Title: Small molecules identified in Bifidobacterium longum cultures grown with cholic and deoxycholic acid

Bifidobacterium longum, a common gut bacterium, was grown for 8 hours with the bile acids cholic acid and deoxycholic acid, with or without GR-7. GR-7 inhibits bile salt hydrolase, the bacterial enzyme that cleaves glycine or taurine from conjugated bile acids. Compounds were identified by matching fragment spectra to libraries, with all conditions considered together.

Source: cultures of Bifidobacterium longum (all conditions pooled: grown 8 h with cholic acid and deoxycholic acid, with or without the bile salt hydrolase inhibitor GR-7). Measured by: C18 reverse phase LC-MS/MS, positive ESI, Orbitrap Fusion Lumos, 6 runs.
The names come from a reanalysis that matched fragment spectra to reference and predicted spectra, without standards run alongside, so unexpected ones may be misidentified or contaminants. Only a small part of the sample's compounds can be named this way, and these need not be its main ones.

Asparaginyl-phenylalanine [seen in 6 of 6 runs]
Valylphenylalanine [seen in 4 of 6 runs]
Acetyl-CoA [seen in 2 of 6 runs]
Pro-Val [seen in 2 of 6 runs]

Several identifications are short dipeptides containing phenylalanine or valine, which could come from the bacteria breaking down peptides supplied in the growth medium. Acetyl-CoA, a central carrier in carbon metabolism, was matched in only some runs.